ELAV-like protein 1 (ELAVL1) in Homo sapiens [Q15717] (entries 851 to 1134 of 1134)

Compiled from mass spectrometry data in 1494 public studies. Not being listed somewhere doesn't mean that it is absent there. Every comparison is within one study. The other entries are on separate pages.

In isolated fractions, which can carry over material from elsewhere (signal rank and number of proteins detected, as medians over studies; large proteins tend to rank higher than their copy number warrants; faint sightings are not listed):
* Jurkat cells, nucleus | rank 63 of 1900 (1 study)
* kidney organoids, extracellular matrix | rank 86 of 3500 (1 study)
* KBM-7 cells, chromatin | rank 83 of 3200 (1 study)
* KU812 cells, RNA-binding proteome | rank 60 of 1400 (1 study)
* HEK293 cells, Sarkosyl-soluble fraction | rank 100 of 3300 (1 study)
* U2OS cells, nucleus | rank 100 of 3100 (1 study)
* rhabdomyosarcoma cells, membranes | rank 130 of 4500 (1 study)
* SU-DHL-5 cells, chromatin | rank 130 of 3400 (1 study)
* U2OS cells, microtubule-enriched residue | rank 120 of 2800 (1 study)
* HEK293 cells, nucleus | rank 82 of 1200 (1 study)
* RPE1 cells, chromatin | rank 180 of 4600 (1 study)
* MIA PaCa-2 cells, membranes | rank 140 of 2300 (1 study)
* ASC52telo cells, extracellular vesicles | rank 190 of 3700 (1 study)
* MEG-01 cells, secretome | rank 160 of 2300 (1 study)
* HEK293F cells, sucrose cushion pellet | rank 150 of 2000 (1 study)
* BLaER1 cells, chromatin | rank 230 of 4800 (1 study)
* MDA-MB-231 cells, nucleus | rank 230 of 4600 (1 study)
* kidney organoids, cellular fraction | rank 220 of 4100 (1 study)
* IMR-90 cells, insoluble fraction | rank 300 of 7300 (1 study)
* HCT116 cells, nucleus | rank 220 of 3100 (4 studies, 57 to 320)
* activated naive B cells, membranes | rank 66 of 290 (1 study)
* activated naive B cells, organelles | rank 85 of 470 (1 study)
* AMO-1 cells, cell surface | rank 200 of 2600 (3 studies, 200 to 550)
* PC-3 cells, extracellular vesicles | rank 270 of 3600 (1 study)
* KOPN-8 cells, cell surface | rank 220 of 2100 (1 study)
* glioblastoma cells, mitochondria-associated membranes | rank 400 of 7500 (1 study)
* Huh7 cells, polysomes (Homo sapiens with Poliovirus) | rank 150 of 990 (1 study)
* engineered vascular tissue, ECM-enriched extract (guanidine) | rank 420 of 7800 (1 study)
* BV-173 cells, cell surface | rank 240 of 2500 (1 study)
* BEL-1 cells, cell surface | rank 230 of 2300 (1 study)
* RPE1 cells, DNA-protein cross-links | rank 230 of 2200 (1 study)
* retina, RIPA buffer extract | rank 330 of 4600 (1 study)
* KE-37 cells, centrosomes | rank 270 of 3000 (1 study)
* naive pluripotent stem cells, chromatin | rank 380 of 5600 (1 study)
* Huh7 cells, polysomes (Homo sapiens with Zika virus) | rank 160 of 960 (1 study)
* RS4;11 cells, cell surface | rank 280 of 2600 (1 study)
* Huh7 cells, polysomes | rank 170 of 990 (1 study)
* H1299 cells, nuclear inclusions | rank 320 of 3300 (1 study)
* LS1034 cells, culture medium | rank 420 of 5700 (1 study)
* HEK293T cells, microsomes | rank 470 of 6400 (1 study)
* KG-1a cells, SMA-resistant membranes | rank 310 of 2700 (1 study)
* HEK293T cells, FUS droplets | rank 310 of 2400 (1 study)
* fetal cortex cerebroids, soluble ECM fraction | rank 340 of 2800 (1 study)
* RPMI 8226 cells, cell surface | rank 350 of 2900 (2 studies, 330 to 380)
* L363 cells, cell surface | rank 360 of 3000 (1 study)
* Huh7 cells, nucleus | rank 430 of 4200 (1 study)
* Huh7 cells, polysomes (Homo sapiens with Dengue virus) | rank 200 of 880 (1 study)
* fibroblasts, nucleus | rank 570 of 6600 (1 study)
* ARH-77 cells, cell surface | rank 360 of 2500 (1 study)
* HEK293 cells, exported nanoparticle-condensate complexes | rank 360 of 2500 (1 study)
* REH cells, cell surface | rank 340 of 2300 (1 study)
* NGP cells, plasma membrane | rank 540 of 5500 (1 study)
* fibroblasts, nucleus (Homo sapiens with Murine respirovirus) | rank 600 of 6600 (1 study)
* K562 cells, NP-40-soluble fraction | rank 540 of 5400 (1 study)
* HEK293 cells, nucleoplasm | rank 460 of 3700 (2 studies, 340 to 580)
* IMR-90 cells, soluble fraction | rank 640 of 7100 (1 study)
* EBV B lymphoblastoid cells, cell surface | rank 400 of 2700 (1 study)
* myeloma plasma cells, cell surface | rank 350 of 2000 (1 study)
* MCF7 cells, nucleus | rank 240 of 980 (1 study)
* HL-60 cells, nucleus | rank 310 of 1600 (2 studies, 220 to 410)
* HD-MB03 cells, nucleus | rank 370 of 2200 (1 study)
* retina, lysis buffer extract | rank 530 of 4400 (1 study)
* HCT116 cells, culture medium | rank 400 of 2500 (1 study)
* engineered vascular tissue, soluble extract | rank 720 of 8100 (1 study)
* fetal cortex cerebroids, cellular CHAPS-soluble fraction | rank 420 of 2700 (1 study)
* HEK293 cells, mitochondria | rank 670 of 6900 (3 studies, 400 to 1000)
* MCF7 cells, extracellular vesicles | rank 420 of 2600 (1 study)
* pancreatic cancer cell lines, culture medium | rank 570 of 4100 (1 study)
* induced pluripotent stem cells, culture medium | rank 350 of 1600 (1 study)
* HEK293F cells, cytoplasm | rank 670 of 5700 (1 study)
* SW480 cells, culture medium | rank 630 of 5100 (1 study)
* THP-1 cells, culture medium | rank 390 of 2000 (1 study)
* SUP-B15 cells, cell surface | rank 430 of 2300 (1 study)
* iPSC-derived cardiac fibroblast matrix, decellularized extracellular matrix | rank 690 of 5700 (1 study)
* glioblastoma cells, culture medium | rank 440 of 2300 (1 study)
* coronary artery endothelial cells, nucleus | rank 310 of 1200 (1 study)
* BEAS-2B cells, nucleus | rank 550 of 3600 (1 study)
* C-33 A cells, cytoplasm | rank 450 of 2300 (1 study)
* HNSCC cell lines, culture medium | rank 520 of 3000 (1 study)
* MIA PaCa-2 cells, culture medium | rank 480 of 2500 (3 studies, 320 to 620)
* colorectal cancer organoids, culture medium | rank 580 of 3700 (1 study)
* LNCaP cells, extracellular vesicles | rank 600 of 3800 (1 study)
* pancreatic cancer cells, culture medium | rank 350 of 1300 (1 study)
* iPSC-derived cortical neurons, insoluble fraction | rank 570 of 3200 (1 study)
* SEM cells, cell surface | rank 490 of 2400 (1 study)
* colorectal cancer cell lines, culture medium | rank 660 of 4100 (1 study)
* HEK293 cells, polysome fractions 9-10 | rank 560 of 2900 (1 study)
* umbilical vein endothelial cells, mitochondria (Homo sapiens with Acinetobacter baumannii) | rank 540 of 2600 (1 study)
* virions (Zaire ebolavirus with Homo sapiens) | rank 610 of 3300 (1 study)
* TOM-1 cells, cell surface | rank 510 of 2300 (1 study)
* pancreatic cancer stem cells, culture medium | rank 400 of 1400 (1 study)
* NCCIT cells, membranes | rank 630 of 3400 (1 study)
* MM.1S cells, cell surface | rank 590 of 2900 (1 study)
* HUVEC, culture medium | rank 610 of 3100 (1 study)
* hippocampus, lysis buffer extract | rank 730 of 4300 (1 study)
* angular gyrus, sarkosyl-insoluble fraction | rank 960 of 7500 (1 study)
* lung cancer cell lines, culture medium | rank 720 of 4100 (1 study)
* keratinocytes, integrin adhesion complexes | rank 430 of 1500 (1 study)
* cancer-associated fibroblasts, culture medium | rank 720 of 4100 (1 study)
* breast cancer cell lines, culture medium | rank 430 of 1500 (1 study)
* U937 cells, culture medium | rank 520 of 2100 (1 study)
* Jurkat cells, extracellular vesicles | rank 780 of 4600 (1 study)
* 16HBE14o- cells, microvesicles | rank 720 of 3800 (1 study)
* iPSC-derived astrocytes, culture medium | rank 670 of 3100 (1 study)
* apoptotic bodies, extracellular vesicles | rank 580 of 2200 (1 study)
* trophectoderm stem cells, nanovesicles | rank 550 of 2100 (1 study)
* brain microvascular endothelial cells, culture medium | rank 500 of 1700 (1 study)
* brain microvascular endothelial cells, extracellular vesicles | rank 670 of 2900 (1 study)
* Expi293F cells, extracellular vesicles | rank 680 of 2900 (1 study)
* HEK293 cells, culture medium | rank 660 of 2500 (1 study)
* pancreatic cancer cell lines, nucleus | rank 710 of 2800 (1 study)
* BxPC-3 cells, culture medium | rank 680 of 2600 (1 study)
* NLF cells, plasma membrane | rank 900 of 4300 (1 study)
* SH-SY5Y cells, cell surface | rank 660 of 2300 (1 study)
* iPSC-derived motor neurons, synaptosomes | rank 790 of 3300 (1 study)
* myotubes, culture medium | rank 700 of 2500 (1 study)
* HEK293F cells, cytosol | rank 790 of 2900 (1 study)
* HCT116 cells, membranes | rank 820 of 3100 (2 studies, 600 to 1000)
* hippocampus, RIPA buffer extract | rank 960 of 4200 (1 study)
* PANC-1 cells, culture medium | rank 800 of 2800 (1 study)
* HCT116 cells, cytoplasm | rank 860 of 3200 (1 study)
* MOLM-14 cells, extracellular vesicles | rank 810 of 2800 (1 study)
* SH-SY5Y cells, plasma membrane | rank 1000 of 4600 (1 study)
* fibroblasts, organelles | rank 1300 of 6700 (1 study)
* HEK293F cells, microsomes | rank 940 of 3500 (1 study)
* umbilical vein endothelial cells, mitochondria | rank 860 of 2900 (1 study)
* SK-N-AS cells, plasma membrane | rank 1100 of 4400 (1 study)
* A549 cells, early endosomes (Homo sapiens with Influenza A virus) | rank 1400 of 7400 (1 study)
* MDA-MB-231 cells, cytosol | rank 1100 of 4200 (1 study)
* foreskin fibroblasts, cytoplasm | rank 1300 of 5900 (1 study)
* K562 cells, lysosomes | rank 1000 of 3700 (1 study)
* LAPC-4 cells, extracellular vesicles | rank 1300 of 5600 (1 study)
* A549 cells, late endosomes (Homo sapiens with Influenza A virus) | rank 1400 of 7200 (1 study)
* cerebral cortex, microvessels | rank 1300 of 6100 (1 study)
* fibroblasts, organelles (Homo sapiens with Murine respirovirus) | rank 1400 of 6700 (1 study)
* K562 cells, lysosomal insoluble fraction | rank 1000 of 3600 (1 study)
* angular gyrus, Sarkosyl-soluble fraction | rank 1200 of 4000 (1 study)

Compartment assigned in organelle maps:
* nucleus | U2OS cells, NCI-H1568 cells, NCI-H1975 cells, NCI-H2009 cells, MRC-5 cells, HEK293 cells, SGBS adipocytes, SGBS preadipocytes, THP-1 cells, iNeurons

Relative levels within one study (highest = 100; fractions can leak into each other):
* neural progenitor cells 100, cortical neurons 65, induced pluripotent stem cells 49
* induced pluripotent stem cells 100, RKO cells 89, HT-29 cells 55
* KOPN-8 cells cell surface 100, BEL-1 cells cell surface 85, RS4;11 cells cell surface 72, REH cells cell surface 71, down to TOM-1 cells cell surface 40
* SET-2 cells 100, UT-7 cells 89, HEL92.1.7 cells 72, NB4 cells 71, down to MM1 cells 46
* KYSE-270 cells 100, SU.86.86 cells 47, COR-L24 cells 36, TT cells 30
* MIA PaCa-2 cells 100, PL45 cells 90, AsPC-1 cells 70, Hs 766T cells 50
* 2102Ep cells 100, embryonic stem cells 90, foreskin fibroblasts 34
* medial ganglionic eminence 100, lateral ganglionic eminence 73, cerebral cortex 67, striatum 65, down to spinal cord 26
* HFE cells 100, MKN cells 77, NUGC cells 44
* stromal vascular fraction 100, white adipose tissue 61, adipocytes 39
* PH5CH hepatocytes 100, Hep3B cells 91, SNU-182 cells 81, SNU-387 cells 76, down to PLC/PRF/5 cells 29
* SW1990 cells 100, PANC-1 cells 77, AsPC-1 cells 59, Panc 10.05 cells 50, down to HPAC cells 35
* PH5CM-LTb1 cells 100, PH5CH-LTm cells 96, PH5CH cells 86, Hep3B cells 78, down to PLC/PRF/5 cells 25
* fractions of neural stem cells: nucleus 100, whole 22, cytosol 14
* fractions of HEK293T cells: microsomes 100, REEP5-positive ER membrane vesicles 58, whole 46
* fractions of HEK293T cells: microsomes 100, whole 45, SEC61b-positive ER membrane vesicles 27

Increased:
* 7 days storage vs immediate processing, citrate tube — large extracellular vesicles isolated from blood plasma of healthy adults — quantified only in Citrate 7 d (n=3)
* day 25 vs day 0 of differentiation — human cerebral organoids derived from stem cells — 1.6x (n=4)
* colon tumour vs non-tumour mucosa — extracellular vesicles isolated from the interstitium of human colon tissue — 2.1x (n=10)
* eosinophilic esophagitis vs healthy control — esophageal epithelial biopsies from adults — 2x (n=10)
* cerebral amyloid angiopathy vs non-demented controls (Braak 0-3) — frontal cortex tissue homogenates from human donors — 1.5x (n=5)
* GTPBP8 knockout vs wild type — mitochondria isolated from human HEK293 cells — 2.1x (n=3)
* MLN4924 vs DMSO in complete medium — human HEK293T cells — 1.6x (n=4)
* low-dose deoxynivalenol vs DMSO vehicle — differentiated human HepaRG hepatocyte-like cells — 1.9x (n=4)
* middle-dose deoxynivalenol vs DMSO vehicle — differentiated human HepaRG hepatocyte-like cells — 2.1x (n=4)
* induced hepatocytes vs iPSCs, both control — induced hepatocytes differentiated from human iPSCs in culture vs human induced pluripotent stem cells — 1.9x (n=5)
* JC polyomavirus infection (day 14) vs mock infection — small extracellular vesicles from the supernatant of human iPSC-derived astrocytes — 2.7x (n=4)
* JC polyomavirus infection (day 21) vs mock infection — small extracellular vesicles from the supernatant of human iPSC-derived astrocytes — 4.6x (n=4)
* JC polyomavirus infection (day 28) vs mock infection — small extracellular vesicles from the supernatant of human iPSC-derived astrocytes — 5.6x (n=4)
* day 1 vs day 0 of doxycycline-induced NGN3 differentiation — human NGN3-inducible iPSC-derived neurons (NGN3m line) differentiated in culture — 1.6x (n=3)
* day 3 vs day 0 of doxycycline-induced NGN3 differentiation — human NGN3-inducible iPSC-derived neurons (NGN3m line) differentiated in culture — 1.6x (n=3)
* day 5 vs day 0 of doxycycline-induced NGN3 differentiation — human NGN3-inducible iPSC-derived neurons (NGN3m line) differentiated in culture — 2.2x (n=3)
* day 7 of differentiation vs day 0 iPSCs — human Ff-I01 iPSCs differentiated into hepatocyte-like cells in 2D culture — 1.7x (n=3)
* hepatocellular carcinoma tumor vs adjacent non-tumor tissue — liver tissue from patients with hepatocellular carcinoma — 1.7x (n=124)
* hepatocellular carcinoma tumor vs matched adjacent non-tumor tissue — liver tissue of hepatocellular carcinoma patients — 2.1x (n=8)
* alcohol-related cirrhosis vs healthy liver — RIPA-soluble protein fraction of human liver tissue — 1.5x (n=11)
* large cell neuroendocrine carcinoma vs adenocarcinoma — early-stage non-small cell lung cancer tumours — 1.4x (n=10)
* formalin-fixed paraffin-embedded vs fresh frozen preservation — WHO grade I meningioma tumour tissue from patients — 1.5x (n=8)
* interferon gamma (M1 polarisation) vs M-CSF-only control — surface proteins of human monocyte-derived macrophages differentiated in culture from CD14+ blood monocytes — 2.8x (n=2)
* interleukin-4 (M2a polarisation) vs M-CSF-only control — surface proteins of human monocyte-derived macrophages differentiated in culture from CD14+ blood monocytes — 2.8x (n=2)
* neural progenitor cells vs pluripotent stem cells — neural progenitor cells differentiated from human induced pluripotent stem cells vs human induced pluripotent stem cells — 2.1x (n=6)
* day 21 neural stem cells vs day 0 iPSCs — 3D neural stem cell spheroids derived from human SBAD2 iPSCs by neural induction vs human SBAD2 induced pluripotent stem cells — 1.6x (n=5)
* acinar cell carcinoma vs normal — formalin-fixed paraffin-embedded pancreas tissue from people — 3.2x (n=9)
* pancreatoblastoma vs normal — formalin-fixed paraffin-embedded pancreas tissue from people — 4.2x (n=9)
* pancreatic ductal adenocarcinoma vs normal — formalin-fixed paraffin-embedded pancreas tissue from people — 1.7x (n=9)
* 5 uM brequinar (24 h) vs DMSO — human PaTu-8988T pancreatic cancer cells — 1.3x (n=3)
* synovial sarcoma vs undifferentiated pleomorphic sarcoma — formalin-fixed paraffin-embedded soft tissue sarcoma tumours from patients — 2.1x (n=8)
* 4 days vs 0 min of differentiation — human pluripotent stem cells differentiating into cerebral organoids — 1.4x (n=4)
* 8 days vs 0 min of differentiation — human pluripotent stem cells differentiating into cerebral organoids — 1.4x (n=4)
* TNF plus cycloheximide (24 h) vs before treatment — culture supernatant of human THP-1 cells — 1.8x (n=4)
* TNF plus Smac mimetic plus IDN-6556 (3 h) vs untreated — culture supernatant of human U937 cells — 1.7x (n=4)
* TNF plus Smac mimetic plus IDN-6556 (7 h) vs untreated — culture supernatant of human U937 cells — 2.1x (n=4)

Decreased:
* 22Rv1 prostate cancer cells vs benign RWPE-1 cells, both in MEM — human 22Rv1 prostate cancer cells vs human RWPE-1 benign prostate epithelial cells — 1.7x (n=3)
* A922500 (DGAT1 inhibitor, 72 h) vs untreated — human A375 melanoma cells — 1.6x (n=3)
* osteogenic induction for 14 days vs growth medium (day 0), mock control cells — human ASC/TERT1 adipose-derived mesenchymal stem cells carrying an empty vector — 1.6x (n=3)
* prototypic OROV BeAn infection vs mock — brain organoids derived from human induced pluripotent stem cells — 2x (n=3)
* novel reassortant OROV infection vs mock — brain organoids derived from human induced pluripotent stem cells — 1.9x (n=3)
* TWS119 (7 µmol/L) vs DMSO — chronically stimulated human primary CD8+ T cells expanded in culture — 1.6x (n=3)
* doxycycline-induced EWSR1-ERG knockdown vs untreated — human CHLA-25 Ewing sarcoma cells with doxycycline-inducible EWSR1-ERG shRNA — 1.6x (n=3)
* neurons vs neural progenitor cells — cortical neurons differentiated from human induced pluripotent stem cells vs neural progenitor cells differentiated from human induced pluripotent stem cells — 1.6x (n=6)
* cortical organoids (BrainPhys medium) vs undifferentiated iPSCs — 10-week cortical organoids differentiated from human induced pluripotent stem cells vs human induced pluripotent stem cells (UCLiOO017-A-1 line) — 2.5x (n=3)
* conversion into adipocyte-like cells vs non-converted fibroblasts — normal human dermal fibroblasts cultured in vitro — 1.8x (n=6)
* HSV-1 RF (3 h) vs mock — cytoplasmic fraction of primary human foreskin fibroblasts — 1.7x (n=3)
* day 12 of HC3X differentiation vs day 0 undifferentiated — human induced pluripotent stem cells undergoing hepatogenic differentiation — 1.7x (n=4)
* day 20 of HC3X differentiation vs day 0 undifferentiated — human induced pluripotent stem cells undergoing hepatogenic differentiation — 2x (n=4)
* ionizing radiation-induced senescence vs proliferating cells — human hTERT RPE-1 retinal pigment epithelial cells — 1.7x (n=4)
* poliovirus (3 h) vs mock — polysomes isolated from human Huh7 cells — 1.6x (n=3)
* Ngn2-induced neurons (18 days) vs hiPSCs — human hiPSC-derived Ngn2-induced neurons vs human hiPSCs — 1.6x (n=2)
* day 40 neurons vs undifferentiated iPSCs — human iPSC-derived NGN2-induced glial-free excitatory neurons (igNeurons) differentiated from iPSCs — 2.2x (n=3)
* day 60 vs day 5 of maturation, cTnC D65A mutant — human iPSC-derived cardiomyocytes — 7.1x (n=3)
* day 21 of differentiation vs day 0 iPSCs — human Ff-I01 iPSCs differentiated into hepatocyte-like cells in 2D culture — 1.5x (n=3)
* apical-out suspension culture vs Matrigel culture, both in differentiation medium for 6 days — human jejunal enteroids derived from adult stem cells — 1.7x (n=4)
* MYLIP knockdown vs non-targeting control — lysosomes isolated by Lyso-IP from human K562 CRISPRi cells (total lysosomal extract) — 1.7x (n=3)
* ATP6V1E1 knockdown vs non-targeting control — lysosomes isolated by Lyso-IP from human K562 CRISPRi cells (total lysosomal extract) — 2.4x (n=3)
* LNCaP prostate cancer cells vs benign RWPE-1 cells, both in MEM — human LNCaP prostate cancer cells vs human RWPE-1 benign prostate epithelial cells — 1.8x (n=3)
* CL1-5 cell line vs CL1-0 cell line — membrane proteins from human lung adenocarcinoma cell lines — quantified only in CL1-0 (n=3)
* palbociclib (7 days) vs DMSO, in serum-containing medium — human MDA-MB-231 breast cancer cells — 1.5x (n=2)
* palbociclib (7 days) vs DMSO, serum-free medium for the last 24 h — human MDA-MB-231 breast cancer cells — 1.4x (n=3)
* day 59 duct-like organoids vs day 13 pancreatic progenitors — pancreatic cells differentiated in vitro from human embryonic stem cell line HUES8 — 1.6x (n=3)
* day 18 vs day 0 of neuronal induction, 2D culture — human ReNcell neural stem cells differentiated into neurons — 1.4x (n=2)
* day 18 vs day 0 of neuronal induction, 3D culture — human ReNcell neural stem cells differentiated into neurons — 1.3x (n=2)
* 6 h recovery vs no recovery after 1.75 mM formaldehyde, wild type — DNA-cross-linked proteins purified (PxP) from human RPE1 cells — 2.6x (n=3)
* 2 days after wounding vs 1 day after wounding — full-thickness skin biopsies from leg wounds of healthy older adults — 1.3x (n=14)
* DON vs untreated — human U1 promonocytic cells latently infected with HIV-1 — 1.3x (n=3)
* DON plus prostratin vs untreated — human U1 promonocytic cells latently infected with HIV-1 — 1.5x (n=3)
* aging vs control — human WI-38 fibroblast cells — 1.8x

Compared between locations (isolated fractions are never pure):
* embryonal carcinoma cells vs foreskin fibroblasts — Homo sapiens — 3.1x higher (n=3)
* primary adipocytes vs stromal vascular fraction — Homo sapiens — 2.5x lower (n=7)
* anion exchange late peak vs protein extract — guanidine-HCl extracts of thoracic aortic aneurysm tissue from patients — 3.1x lower (n=4)
* heparin cation exchange peak vs protein extract — guanidine-HCl extracts of thoracic aortic aneurysm tissue from patients — 3.2x higher (n=4)
* immune-enriched vs tumor-enriched cellular neighborhood — archival FFPE triple-negative breast cancer tissue, laser-microdissected cellular neighborhoods — 1.5x lower (n=4)
* nucleus vs cytosol, resting cells — Homo sapiens CD4+ T cells — 6.2x higher (n=3)
* isolated cerebral vessels vs bulk cortical tissue — cortical brain tissue of healthy adult humans — 4.3x higher (n=4)
* nucleus vs cytoplasm in mock-infected cells — Homo sapiens cultured cells — 93x higher (n=4)
* embryonic stem cells vs foreskin fibroblasts — Homo sapiens — 2.7x higher (n=3)
* nuclear vs cytoplasmic fraction, mock-infected — Homo sapiens foreskin fibroblasts — 22x higher (n=3)
* yellow vs red HAVOC partition — FFPE IDH-wild-type glioblastoma tissue sections — 1.6x lower (n=3)
* nuclear fraction vs cytoplasmic fraction — Homo sapiens HEK293F cells — 13x higher (n=4)
* microsomes vs cell lysate — human HEK293T cells expressing cleavable epitope-tagged REEP5 — 2.1x higher (n=3)
* microsomes vs cell lysate — human HEK293T cells expressing cleavable epitope-tagged SEC61b — 2.1x higher (n=3)
* HLE cells vs PH5CH hepatocytes — Homo sapiens — 1.8x lower (n=3)
* HT-29 cells vs iPSCs — Homo sapiens — 1.7x lower (n=3)
* HUVECs vs iPSCs — Homo sapiens — 2x lower (n=3)
* neurites vs somata, wild-type ZNF804A — Homo sapiens iPSC-derived cortical neurons — 2.8x lower (n=5)
* 100,000 g pellet vs 10,000 g pellet — extracellular vesicles from conditioned medium of human Jurkat cells — 1.8x lower (n=3)
* CD44-negative GLAST-negative oligodendrocyte-like cells vs CD44-positive GLAST-positive astrocyte-like cells — sorted cells of the IDH1-mutant astrocytoma-derived line LGG275 after growth factor withdrawal — 1.8x higher (n=3)
* low-density vs normal-density neutrophils, both after surgery — Homo sapiens — 3.8x higher (n=4)
* blood vessels vs alveoli — laser-microdissected formalin-fixed paraffin-embedded lung sections from people with idiopathic pulmonary fibrosis — 1.8x lower (n=3)
* MCF-7 vs HEK293 cells — Homo sapiens — 1.8x lower (n=3)
* MoVes vs small EVs — extracellular vesicles from human MDA-MB-231 breast cancer cells — 1.9x lower (n=3)
* nucleus vs whole cell input — human neural stem cells — 3.9x higher (n=4)
* nucleus vs cytosol — human neural stem cells — 7.1x higher (n=4)
* hSYN1::dTomato+ neurons vs SOX2::EGFP+ progenitors at day 40 — Homo sapiens — 1.3x higher (n=3)
* PC3 vs 22RV1 cells, both vehicle controls in full medium — Homo sapiens — 2.2x higher (n=2)
* SCC-25 cells vs HSC-6 cells — Homo sapiens — 2.1x lower (n=3)
* spinal cord vs cerebral cortex — formalin-fixed paraffin-embedded mid-gestation human fetal brain tissue (14-16 gestational weeks) — 2.7x lower (n=6)
* small extracellular vesicles vs cell lysate — human SW480 colorectal cancer cells — 47x lower (n=3)
* large extracellular vesicles vs cell lysate — human SW480 colorectal cancer cells — 40x lower (n=3)
* small membrane-bound remnants vs cell lysate — human SW480 colorectal cancer cells — 5.1x lower (n=3)
* large extracellular vesicles vs cell lysate — human SW620 colorectal cancer cells — 37x lower (n=3)
* small membrane-bound remnants vs cell lysate — human SW620 colorectal cancer cells — 6x lower (n=3)
* whole adipose tissue vs stromal vascular fraction — Homo sapiens — 1.6x lower (n=7)

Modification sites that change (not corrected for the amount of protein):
* K320 GlyGly(K) remnant of ubiquitin and ISG15 conjugation (Q15717): ISG15 knockdown vs control — lipid droplets isolated from oleic acid-treated, Mycobacterium tuberculosis-infected human THP-1 macrophages — quantified only in Control (n=3)
* K55 acetylation (Q15717): HDAC3 knockout with catalytically inactive HDAC3 vs wild type — human HAP1 cells — 1.4x higher (n=3)
* S2 phosphorylation (Q15717): vvDD-IL2 vaccinia virus infection vs mock — human PANC-1 pancreatic carcinoma cells — 1.4x higher (n=4)
* S202 phosphorylation (Q15717): hypoxia and glucose deprivation vs normoxia and glucose-replete — human 5637 bladder cancer cells — 3.6x lower (n=3)
* S202 phosphorylation (Q15717): 30 min anti-IgM stimulation vs unstimulated, both with DMSO solvent — human BL-2 Burkitt lymphoma cells — 1.9x lower (n=2)
* S202 phosphorylation (Q15717): Salmonella infection (30 min) vs uninfected — human HCT116 cells — 2.1x lower (n=3)
* S202 phosphorylation (Q15717): Salmonella infection (2 h) vs uninfected — human HCT116 cells — 2.4x lower (n=3)
* S202 phosphorylation (Q15717): cisplatin for 24 h vs untreated, V5 control cells — human OVCAR5 ovarian cancer cells — 1.9x lower (n=4)
* S202 phosphorylation (Q15717): cisplatin for 24 h vs untreated, V5-CT45 cells — human OVCAR5 ovarian cancer cells — 1.9x lower (n=4)
* S202 phosphorylation (Q15717): vvDD-IL2 vaccinia virus infection vs mock — human PANC-1 pancreatic carcinoma cells — 1.3x lower (n=4)
* S202 phosphorylation (Q15717): DYRK1B-SFB overexpression (doxycycline, 36 h) vs DYRK1B control line — human RPE1 epithelial cells — 1.8x lower (n=2)
* S202 phosphorylation (Q15717): DYRK1A(WT)-SFB overexpression vs parental — human RPE-1 retinal pigment epithelial cells — 2.3x lower (n=4)
* S202 phosphorylation (Q15717): kinase-dead DYRK1A(K188R)-SFB vs wild-type DYRK1A-SFB overexpression — human RPE-1 retinal pigment epithelial cells — 2.4x higher (n=4)
* S202 phosphorylation (Q15717): 4 days vs 0 min of differentiation — human pluripotent stem cells differentiating into cerebral organoids — 1.3x higher (n=4)
* S202 phosphorylation (Q15717): 8 days vs 0 min of differentiation — human pluripotent stem cells differentiating into cerebral organoids — 1.6x higher (n=4)
* S202 phosphorylation (Q15717): LB-100 (4 µM, 12 h) vs untreated — human SW-480 colorectal adenocarcinoma cells — 2.5x higher (n=4)
* S202 phosphorylation (Q15717): 10 µM ALGERNON (72 h) vs untreated — human U251 glioblastoma cells — 1.5x higher (n=4)
* S202 phosphorylation (Q15717): ionizing irradiation vs untreated, urea lysis — human U2OS osteosarcoma cells — 2x lower (n=3)
* S202 phosphorylation (Q15717): ionizing irradiation vs untreated, RNA-Bee lysis — human U2OS osteosarcoma cells — 2.5x lower (n=3)
* Y200 phosphotyrosine (Q15717): BTK L528W vs wild-type BTK, both DMSO-treated — human TMD8 lymphoma cells expressing BTK — 2.1x lower (n=2)
* Y200 phosphotyrosine (Q15717): pirtobrutinib vs DMSO in wild-type BTK cells — human TMD8 lymphoma cells expressing BTK — 2.2x lower (n=2)
* Y200 phosphotyrosine (Q15717): pirtobrutinib vs DMSO in BTK L528W cells — human TMD8 lymphoma cells expressing BTK — 1.5x lower (n=3)
* Y5 tyrosine phosphorylation (Q15717): CSK inhibitor (120 min) vs DMSO — human DOHH2 B-cell lymphoma cells — 2.2x lower (n=3)
* Y5 phosphorylation (Q15717): regorafenib, selumetinib, vemurafenib and GDC-0994 combination vs vehicle — human SW620 colorectal carcinoma cells — 2.3x higher (n=2)